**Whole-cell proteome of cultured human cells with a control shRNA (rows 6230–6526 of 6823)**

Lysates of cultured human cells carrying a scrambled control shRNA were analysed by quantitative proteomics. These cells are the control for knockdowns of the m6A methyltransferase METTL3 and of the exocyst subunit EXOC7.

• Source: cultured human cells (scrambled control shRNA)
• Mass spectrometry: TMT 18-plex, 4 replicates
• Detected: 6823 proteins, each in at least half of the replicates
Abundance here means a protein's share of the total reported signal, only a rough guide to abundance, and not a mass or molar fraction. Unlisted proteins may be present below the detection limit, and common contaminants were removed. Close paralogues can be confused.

| rank | gene | amount (ppm) |
| --- | --- | --- |
| 6230 | RPF2 | 0.7 |
| 6231 | CHN1 | 0.7 |
| 6232 | POLR3E | 0.7 |
| 6233 | RNF138 | 0.7 |
| 6234 | SPOUT1 | 0.7 |
| 6235 | SULT1A3 | 0.7 |
| 6236 | CAMLG | 0.69 |
| 6237 | KIFC3 | 0.69 |
| 6238 | CDC40 | 0.69 |
| 6239 | CIB1 | 0.69 |
| 6240 | SLC20A2 | 0.69 |
| 6241 | ZFP36L2 | 0.69 |
| 6242 | DDX59 | 0.68 |
| 6243 | DENND4A | 0.68 |
| 6244 | SIKE1 | 0.68 |
| 6245 | FIRRM | 0.68 |
| 6246 | SMARCAL1 | 0.68 |
| 6247 | NRDE2 | 0.68 |
| 6248 | PHACTR2 | 0.68 |
| 6249 | BCL7C | 0.68 |
| 6250 | GON4L | 0.68 |
| 6251 | HID1 | 0.68 |
| 6252 | KLHL12 | 0.68 |
| 6253 | SHPK | 0.67 |
| 6254 | FAM221A | 0.67 |
| 6255 | CHFR | 0.67 |
| 6256 | NLRP2 | 0.67 |
| 6257 | GGT5 | 0.67 |
| 6258 | DHRS3 | 0.67 |
| 6259 | CTDSPL2 | 0.67 |
| 6260 | VMA22 | 0.67 |
| 6261 | CRTC2 | 0.67 |
| 6262 | CLUAP1 | 0.66 |
| 6263 | LDB1 | 0.66 |
| 6264 | CDCA2 | 0.66 |
| 6265 | TAF5L | 0.66 |
| 6266 | DENND6A | 0.66 |
| 6267 | RNF170 | 0.66 |
| 6268 | SENP6 | 0.66 |
| 6269 | BCL2L12 | 0.65 |
| 6270 | RIPK4 | 0.65 |
| 6271 | PHLDA3 | 0.65 |
| 6272 | AFF1 | 0.65 |
| 6273 | STARD3NL | 0.65 |
| 6274 | LAMB1 | 0.64 |
| 6275 | SHROOM3 | 0.64 |
| 6276 | NCS1 | 0.64 |
| 6277 | CFAP36 | 0.64 |
| 6278 | PLEKHG2 | 0.64 |
| 6279 | E2F5 | 0.64 |
| 6280 | HERC5 | 0.64 |
| 6281 | CCM2 | 0.64 |
| 6282 | DSCC1 | 0.64 |
| 6283 | CHST10 | 0.64 |
| 6284 | SMPD2 | 0.64 |
| 6285 | CNOT3 | 0.63 |
| 6286 | ZCCHC4 | 0.63 |
| 6287 | POLM | 0.63 |
| 6288 | IRF2 | 0.63 |
| 6289 | MTF1 | 0.63 |
| 6290 | SCAI | 0.63 |
| 6291 | KDM2B | 0.63 |
| 6292 | MED30 | 0.63 |
| 6293 | KIDINS220 | 0.63 |
| 6294 | WDR20 | 0.63 |
| 6295 | PTS | 0.63 |
| 6296 | BRIP1 | 0.62 |
| 6297 | DOCK2 | 0.62 |
| 6298 | RRS1 | 0.62 |
| 6299 | HOOK1 | 0.62 |
| 6300 | CHCHD5 | 0.62 |
| 6301 | KIAA0586 | 0.62 |
| 6302 | ATXN1 | 0.62 |
| 6303 | BORCS5 | 0.62 |
| 6304 | MTMR9 | 0.62 |
| 6305 | THAP12 | 0.62 |
| 6306 | RASSF3 | 0.62 |
| 6307 | FRAS1 | 0.62 |
| 6308 | STK17B | 0.61 |
| 6309 | PLEKHM2 | 0.61 |
| 6310 | CLSTN3 | 0.61 |
| 6311 | RPP21 | 0.61 |
| 6312 | KLHL7 | 0.61 |
| 6313 | ARL15 | 0.61 |
| 6314 | ARMCX5 | 0.61 |
| 6315 | PIH1D1 | 0.61 |
| 6316 | PAAT | 0.61 |
| 6317 | BICD1 | 0.61 |
| 6318 | WIPF2 | 0.61 |
| 6319 | SYNE3 | 0.6 |
| 6320 | ZFYVE27 | 0.6 |
| 6321 | MAP4K2 | 0.6 |
| 6322 | COA4 | 0.6 |
| 6323 | MTM1 | 0.6 |
| 6324 | GPR107 | 0.6 |
| 6325 | SLC43A1 | 0.6 |
| 6326 | EFCAB7 | 0.6 |
| 6327 | PPP2R3B | 0.6 |
| 6328 | FICD | 0.6 |
| 6329 | OBI1 | 0.6 |
| 6330 | ANKRD16 | 0.6 |
| 6331 | DNAJB5 | 0.6 |
| 6332 | BRF1 | 0.59 |
| 6333 | ATP8B1 | 0.59 |
| 6334 | TGFBR1 | 0.59 |
| 6335 | GAR1 | 0.59 |
| 6336 | GALC | 0.59 |
| 6337 | PRIM1 | 0.59 |
| 6338 | BLTP1 | 0.59 |
| 6339 | PIK3CD | 0.59 |
| 6340 | TAB3 | 0.59 |
| 6341 | PYGO2 | 0.59 |
| 6342 | TLR3 | 0.59 |
| 6343 | SOD3 | 0.58 |
| 6344 | TIFA | 0.58 |
| 6345 | HEATR6 | 0.58 |
| 6346 | ABHD3 | 0.58 |
| 6347 | TCP11L2 | 0.58 |
| 6348 | CAPN15 | 0.58 |
| 6349 | ETV3 | 0.57 |
| 6350 | USP46 | 0.57 |
| 6351 | DYM | 0.57 |
| 6352 | HEG1 | 0.57 |
| 6353 | B3GNTL1 | 0.57 |
| 6354 | SELENOS | 0.57 |
| 6355 | PDZD11 | 0.57 |
| 6356 | SLC39A11 | 0.57 |
| 6357 | ZNF787 | 0.57 |
| 6358 | MEN1 | 0.56 |
| 6359 | ADAT2 | 0.56 |
| 6360 | WDR24 | 0.56 |
| 6361 | CCNK | 0.56 |
| 6362 | PNPLA4 | 0.56 |
| 6363 | NHEJ1 | 0.56 |
| 6364 | RERE | 0.56 |
| 6365 | PNMA2 | 0.56 |
| 6366 | FERRY3 | 0.55 |
| 6367 | GCSH | 0.55 |
| 6368 | JPH1 | 0.55 |
| 6369 | KCTD20 | 0.55 |
| 6370 | CCDC92 | 0.55 |
| 6371 | UBE2F | 0.55 |
| 6372 | UHRF1 | 0.55 |
| 6373 | UVSSA | 0.55 |
| 6374 | TBP | 0.55 |
| 6375 | IL13RA1 | 0.55 |
| 6376 | BRI3BP | 0.55 |
| 6377 | DDX28 | 0.55 |
| 6378 | NSD3 | 0.55 |
| 6379 | IQCB1 | 0.54 |
| 6380 | ARHGEF5 | 0.54 |
| 6381 | MBTD1 | 0.54 |
| 6382 | DROSHA | 0.54 |
| 6383 | AZI2 | 0.54 |
| 6384 | POP7 | 0.54 |
| 6385 | ACOT4 | 0.53 |
| 6386 | ANKRD11 | 0.53 |
| 6387 | GGNBP2 | 0.53 |
| 6388 | RSL24D1 | 0.53 |
| 6389 | TMEM231 | 0.53 |
| 6390 | DCAKD | 0.53 |
| 6391 | CAMKK2 | 0.53 |
| 6392 | SFXN4 | 0.53 |
| 6393 | MYO1E | 0.53 |
| 6394 | LRIG2 | 0.52 |
| 6395 | SLC25A23 | 0.52 |
| 6396 | PRR12 | 0.52 |
| 6397 | E2F7 | 0.52 |
| 6398 | GRAMD2B | 0.52 |
| 6399 | CNPY4 | 0.52 |
| 6400 | POLK | 0.52 |
| 6401 | SLC26A6 | 0.52 |
| 6402 | ZYG11B | 0.52 |
| 6403 | TYW1 | 0.51 |
| 6404 | CCDC174 | 0.51 |
| 6405 | LAPTM4B | 0.51 |
| 6406 | MBD1 | 0.51 |
| 6407 | PLCB4 | 0.51 |
| 6408 | TTC33 | 0.51 |
| 6409 | SLC25A25 | 0.51 |
| 6410 | ACTR6 | 0.51 |
| 6411 | GPRC5B | 0.51 |
| 6412 | FPGT | 0.51 |
| 6413 | RUNDC1 | 0.5 |
| 6414 | KIF18A | 0.5 |
| 6415 | METTL15 | 0.5 |
| 6416 | MICA | 0.5 |
| 6417 | SAT2 | 0.5 |
| 6418 | CCP110 | 0.5 |
| 6419 | ING4 | 0.5 |
| 6420 | TGS1 | 0.5 |
| 6421 | MEX3D | 0.49 |
| 6422 | PSMG4 | 0.49 |
| 6423 | CASTOR1 | 0.49 |
| 6424 | RARA | 0.49 |
| 6425 | HELLS | 0.49 |
| 6426 | SYDE1 | 0.49 |
| 6427 | ECT2 | 0.49 |
| 6428 | ARL5B | 0.48 |
| 6429 | APOOL | 0.48 |
| 6430 | ICE2 | 0.48 |
| 6431 | COMTD1 | 0.48 |
| 6432 | CNNM4 | 0.48 |
| 6433 | ENTR1 | 0.48 |
| 6434 | CEP120 | 0.48 |
| 6435 | SCAP | 0.48 |
| 6436 | INTS14 | 0.48 |
| 6437 | KLHL24 | 0.48 |
| 6438 | TRANK1 | 0.48 |
| 6439 | NDFIP2 | 0.47 |
| 6440 | VPS13D | 0.47 |
| 6441 | ARL14EP | 0.47 |
| 6442 | MAP2K7 | 0.47 |
| 6443 | TBC1D12 | 0.47 |
| 6444 | TRIM44 | 0.47 |
| 6445 | TPRG1L | 0.47 |
| 6446 | EVPL | 0.47 |
| 6447 | PIGX | 0.47 |
| 6448 | B4GALT1 | 0.46 |
| 6449 | POLR3H | 0.46 |
| 6450 | PSMG3 | 0.46 |
| 6451 | PDE8A | 0.46 |
| 6452 | NHSL3 | 0.46 |
| 6453 | DEPDC5 | 0.46 |
| 6454 | RNF185 | 0.45 |
| 6455 | GDPGP1 | 0.45 |
| 6456 | MTARC1 | 0.45 |
| 6457 | CFAP418 | 0.45 |
| 6458 | EFR3A | 0.45 |
| 6459 | ZCCHC9 | 0.45 |
| 6460 | HTRA1 | 0.45 |
| 6461 | PRR5L | 0.45 |
| 6462 | CLN6 | 0.45 |
| 6463 | WIPI1 | 0.45 |
| 6464 | NOL7 | 0.45 |
| 6465 | FCHSD2 | 0.44 |
| 6466 | SIRT5 | 0.44 |
| 6467 | UPF3A | 0.44 |
| 6468 | PHF12 | 0.44 |
| 6469 | CLDN4 | 0.44 |
| 6470 | NFIC | 0.43 |
| 6471 | L3MBTL3 | 0.43 |
| 6472 | ATF6 | 0.43 |
| 6473 | ARID2 | 0.43 |
| 6474 | ESS2 | 0.43 |
| 6475 | CACUL1 | 0.43 |
| 6476 | CCNL2 | 0.43 |
| 6477 | SEC14L1 | 0.43 |
| 6478 | TBC1D7 | 0.43 |
| 6479 | EIF4ENIF1 | 0.43 |
| 6480 | PEX2 | 0.43 |
| 6481 | MAPDA | 0.43 |
| 6482 | DNAL1 | 0.42 |
| 6483 | LOXL4 | 0.42 |
| 6484 | MMTAG2 | 0.42 |
| 6485 | NTN4 | 0.42 |
| 6486 | R3HCC1L | 0.42 |
| 6487 | CKAP2 | 0.42 |
| 6488 | TEFM | 0.42 |
| 6489 | BBS9 | 0.42 |
| 6490 | CDKN2D | 0.42 |
| 6491 | PMF1 | 0.42 |
| 6492 | ARNT2 | 0.42 |
| 6493 | MNS1 | 0.42 |
| 6494 | SNX14 | 0.41 |
| 6495 | FXN | 0.41 |
| 6496 | IFT46 | 0.41 |
| 6497 | FAM174A | 0.41 |
| 6498 | TNFRSF12A | 0.41 |
| 6499 | RBM19 | 0.41 |
| 6500 | BOD1 | 0.41 |
| 6501 | NCOA3 | 0.41 |
| 6502 | BCKDHB | 0.41 |
| 6503 | SKIC2 | 0.4 |
| 6504 | DHX37 | 0.4 |
| 6505 | LRRC14 | 0.4 |
| 6506 | TANGO2 | 0.4 |
| 6507 | RFX5 | 0.4 |
| 6508 | NEIL1 | 0.4 |
| 6509 | TCIRG1 | 0.4 |
| 6510 | RMI1 | 0.4 |
| 6511 | BAZ1B | 0.4 |
| 6512 | FAM171A1 | 0.4 |
| 6513 | MAPK7 | 0.4 |
| 6514 | CFH | 0.4 |
| 6515 | SH3BGRL2 | 0.4 |
| 6516 | HMCN1 | 0.4 |
| 6517 | CWF19L2 | 0.39 |
| 6518 | ZHX2 | 0.39 |
| 6519 | ITFG2 | 0.39 |
| 6520 | TMEM104 | 0.39 |
| 6521 | CTDSP1 | 0.39 |
| 6522 | TSPYL5 | 0.39 |
| 6523 | NUAK1 | 0.39 |
| 6524 | FAM83H | 0.39 |
| 6525 | PTPN21 | 0.39 |
| 6526 | MTMR2 | 0.39 |